## Early metabolite changes after methionine removal in met6 yeast (HILIC, positive mode)

MET6 encodes the yeast methionine synthase, so met6 mutants depend on methionine from the medium. Cells grown with methionine were washed and shifted to medium without it. Polar metabolites two hours after the shift were compared with cells at the time of removal. Methionine restriction lowers S-adenosylmethionine (SAM), the main cellular methyl donor.

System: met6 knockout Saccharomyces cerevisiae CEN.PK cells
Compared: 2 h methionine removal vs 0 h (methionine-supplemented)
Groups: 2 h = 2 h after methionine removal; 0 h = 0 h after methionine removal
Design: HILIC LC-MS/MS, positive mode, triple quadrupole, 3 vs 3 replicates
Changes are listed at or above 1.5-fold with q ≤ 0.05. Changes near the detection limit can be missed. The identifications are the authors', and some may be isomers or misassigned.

Of 121 compounds tested, 14 were higher and 19 lower in “2 h” than in “0 h”.

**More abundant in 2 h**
metabolite	factor	consistent replicates	q
Glutamine	5.4x	3/3	0.005
Valine	4.4x	3/3	0.01
Pipecolic acid	2.9x	3/3	0.01
S-Methylcysteine	2.9x	3/3	0.01
Tyrosine	2.9x	3/3	0.01
7-Methylguanosine	2.8x	3/3	0.01
Tryptophan	2.4x	3/3	0.01
Indole	2.4x	3/3	0.02
Deoxyguanosine	2.2x	3/3	0.04
Histidine	2.2x	3/3	0.02
Lysine	1.8x	3/3	0.02
Cytidine	1.8x	3/3	0.05
Arginine	1.6x	3/3	0.04
Glutamic acid	1.6x	3/3	0.04

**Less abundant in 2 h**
name	factor	consistent replicates	q
Methionine	100x	3/3	7e-06
Methionine sulfoxide	27x	3/3	0.0003
Xanthylic acid	7.4x	3/3	0.005
1-Methylhistidine	5.1x	3/3	0.01
5'-Methylthioadenosine	5x	3/3	0.002
Cystathionine	3.6x	3/3	0.002
Adenine	3x	3/3	0.002
Glutathione	2.9x	3/3	0.02
AICAR	2.8x	3/3	0.005
Glycerophosphocholine	2.7x	3/3	0.03
S-Adenosylmethionine	2.7x	3/3	0.005
S-Adenosylhomocysteine	2.6x	3/3	0.005
Propionyl-CoA	2.4x	3/3	0.01
Pyridoxine	2.1x	3/3	0.04
Dephospho-CoA	1.9x	3/3	0.05
GMP	1.8x	3/3	0.02
AICA-riboside	1.7x	3/3	0.05
Glutathione disulfide	1.7x	3/3	0.05
UMP	1.7x	3/3	0.05

Intracellular methionine falls about a hundredfold within two hours. Methionine sulfoxide, SAM, S-adenosylhomocysteine, 5'-methylthioadenosine, cystathionine and glutathione fall with it. Several amino acids, led by glutamine and valine, already rise.